## At3g60910 (S-adenosyl-L-methionine-dependent methyltransferases superfamily protein), Arabidopsis thaliana [AT3G60910]

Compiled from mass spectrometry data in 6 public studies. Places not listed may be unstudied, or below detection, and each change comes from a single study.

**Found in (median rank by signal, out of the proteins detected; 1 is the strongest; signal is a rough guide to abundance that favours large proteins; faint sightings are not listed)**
• root | no. 2700 of 7100 (2 studies, 2200 to 3200)
• seedling | no. 3100 of 5100 (2 studies, 2600 to 3500)

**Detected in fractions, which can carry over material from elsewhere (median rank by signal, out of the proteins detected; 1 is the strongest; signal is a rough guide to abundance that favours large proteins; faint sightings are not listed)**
• cell suspension culture, soluble fraction | no. 1400 of 6000 (1 study)

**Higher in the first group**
• nitrogen starvation vs control with nitrogen [Arabidopsis thaliana Col-0 plants]: 1.7x (n=4)
• nitrogen starvation vs control with nitrogen, in atg5 knockout [Arabidopsis thaliana plants]: 1.8x (n=4)
• nitrogen starvation vs control with nitrogen, in atg8 nine-gene mutant [Arabidopsis thaliana plants]: 1.6x (n=4)

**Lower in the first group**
• carbon starvation vs control with carbon [Arabidopsis thaliana Col-0 plants]: 2x (n=4)
• carbon starvation vs control with carbon, in atg5 knockout [Arabidopsis thaliana plants]: 1.6x (n=4)
• carbon starvation vs control with carbon, in atg7 knockout [Arabidopsis thaliana plants]: 1.9x (n=4)